Title: Drosophila melanogaster Pkn – Serine/threonine-protein kinase N

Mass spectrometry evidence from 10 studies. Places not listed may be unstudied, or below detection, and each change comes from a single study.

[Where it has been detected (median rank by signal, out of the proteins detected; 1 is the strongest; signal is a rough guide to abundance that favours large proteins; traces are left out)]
- S2R+ cells	#1400 of 4200 (1 study)
- embryo	#870 of 1600 (1 study)
- head	#2000 of 5300 (3 studies, 250 to 2200)
- prepupa	#2300 of 6900 (1 study)
- preblastoderm embryo extract	#1500 of 2500 (1 study)
- larva	#2700 of 5000 (1 study)
- testis	#3000 of 5700 (1 study)

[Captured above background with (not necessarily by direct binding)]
- anti-BRP immunoprecipitation vs IgG control — immunoprecipitates from synaptosome preparations of adult Drosophila melanogaster heads — 8-fold (n=4)
- hangover-FLAG anti-FLAG IP vs untagged control anti-FLAG IP — nuclear extracts of Drosophila S2 cells — quantified only in hangover-FLAG IP (n=3)
- hangover-GFP anti-GFP IP vs untagged control anti-GFP IP — nuclear extracts of Drosophila S2 cells — quantified only in hangover-GFP IP (n=3)